JEQ12_004445, Proteasome subunit alpha type in Ovis aries

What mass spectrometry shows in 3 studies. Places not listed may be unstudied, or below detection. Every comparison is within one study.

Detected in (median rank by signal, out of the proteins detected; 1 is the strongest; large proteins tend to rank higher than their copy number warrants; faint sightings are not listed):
- liver: no. 470 of 4800 (1 study)
- lymphatic muscle cells: no. 310 of 770 (1 study)

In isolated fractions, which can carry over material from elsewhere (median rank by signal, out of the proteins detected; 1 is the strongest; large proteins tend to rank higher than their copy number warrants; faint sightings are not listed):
- amniotic epithelial cells, microvesicle-depleted culture medium: no. 170 of 2100 (1 study)
- amniotic epithelial cells, culture medium: no. 420 of 2400 (1 study)